# thrC (Threonine synthase), Cupriavidus necator [Q0K9F9]

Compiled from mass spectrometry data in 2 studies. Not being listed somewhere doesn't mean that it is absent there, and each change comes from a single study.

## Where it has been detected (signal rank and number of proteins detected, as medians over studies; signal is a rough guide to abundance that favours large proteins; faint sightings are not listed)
- cultured cells	no. 700 of 3100 (2 studies, 500 to 900)

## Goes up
- Cupriavidus necator H16 cells from substrate-limited chemostats; dilution rate 0.25 per h vs 0.05 per h, both fructose-limited: 2.5× (n=4)
- Cupriavidus necator H16 cells from substrate-limited chemostats; dilution rate 0.25 per h vs 0.05 per h, both formate-limited: 2.4× (n=4)